Rattus norvegicus Maged1 – Melanoma-associated antigen D1

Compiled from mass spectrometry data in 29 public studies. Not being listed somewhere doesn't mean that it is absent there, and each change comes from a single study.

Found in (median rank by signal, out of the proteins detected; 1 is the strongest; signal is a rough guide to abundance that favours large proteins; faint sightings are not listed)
* cultured neuronal cells: #1700 of 6300 (1 study)
* INS-1 832/13 cells: #1200 of 3200 (1 study)
* testis: #1900 of 5600 (1 study)
* PC12 cells: #1500 of 2900 (2 studies, 880 to 2100)
* INS-1E cells: #3000 of 10000 (1 study)
* spinal cord: #2700 of 6600 (3 studies, 2300 to 4500)
* INS-1 cells: #2400 of 5000 (1 study)
* Sertoli cells: #2600 of 4400 (1 study)
* cortical neurons: #2700 of 4700 (1 study)
* cardiomyocytes: #3100 of 5500 (1 study)
* medial prefrontal cortex: #2900 of 4500 (1 study)
* brain: #2700 of 3900 (1 study)
* trigeminal ganglion: #3000 of 4800 (1 study)
* frontal cortex: #3700 of 6700 (1 study)
* hippocampus: #4100 of 8000 (3 studies, 1700 to 4900)
* neurointermediate lobe of pituitary: #4000 of 7400 (2 studies, 3900 to 4200)
* right atrium: #3700 of 5700 (1 study)
* primitive heart tube: #4400 of 7100 (1 study)
* heart primordium: #4600 of 7200 (1 study)

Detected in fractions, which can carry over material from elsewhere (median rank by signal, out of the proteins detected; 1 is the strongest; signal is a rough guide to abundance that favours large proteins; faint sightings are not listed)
* INS-1E cells, cytoplasm: #1600 of 6800 (1 study)

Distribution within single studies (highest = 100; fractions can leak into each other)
* tumor cell spheroids 100, angiotumoroids 52, microvascular fragment spheroids 31
* fractions of INS-1E cells: cytoplasm 100, whole 39, nucleus 33, membranes 21

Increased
* angiotumoroids of primary rat breast tumor cells co-cultured with adipose-derived microvascular fragments in low-attachment culture vs spheroids of rat adipose-derived microvascular fragments grown in low-attachment culture; angiotumoroid (tumor cells plus microvascular fragments) vs microvascular fragment spheroid: 1.6-fold (n=4)
* neonatal rat ventricular myocytes in culture; Tbx18 transduction vs GFP transduction: 1.3-fold (n=5)

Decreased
* angiotumoroids of primary rat breast tumor cells co-cultured with adipose-derived microvascular fragments in low-attachment culture vs spheroids of primary rat breast tumor cells grown in low-attachment culture; angiotumoroid (tumor cells plus microvascular fragments) vs tumor cell spheroid: 1.9-fold (n=4)
* rat INS-1E insulinoma cells; thapsigargin 200 nM (4 h) vs untreated: 2.2-fold (n=2)
* rat INS-1E insulinoma cells; thapsigargin 200 nM (24 h) vs untreated: 1.6-fold (n=2)
* membrane-enriched fraction of rat L6 myoblast cell line differentiated into myotubes; 7-day myotubes vs undifferentiated myoblasts: 1.3-fold (n=3)
* lung tissue of rats; 6 h after oleic acid vs before treatment: 1.5-fold (n=3)

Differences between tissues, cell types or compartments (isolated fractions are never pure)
* Rattus norvegicus INS-1E cells; cytoplasm vs total lysate: 2-fold higher (n=3)
* Rattus norvegicus INS-1E cells; membrane fraction vs total lysate: 2.2-fold lower (n=3)
* Rattus norvegicus; testis vs kidney: 4.7-fold higher (n=4)